== Hordeum vulgare Obg-like ATPase 1 (A0A287MB57) ==

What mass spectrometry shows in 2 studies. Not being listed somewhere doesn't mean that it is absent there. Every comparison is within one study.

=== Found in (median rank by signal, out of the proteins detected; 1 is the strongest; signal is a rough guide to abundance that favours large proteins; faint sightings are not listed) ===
- root tip | #620 of 3900 (1 study)
- root | #610 of 1900 (1 study)
- shoot | #620 of 1800 (1 study)

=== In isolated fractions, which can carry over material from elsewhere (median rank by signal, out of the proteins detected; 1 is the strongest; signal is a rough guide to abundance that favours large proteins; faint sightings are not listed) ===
- root tip, chromosome-depleted fraction | #760 of 4200 (1 study)
- root tip, chromosomes | #720 of 3400 (1 study)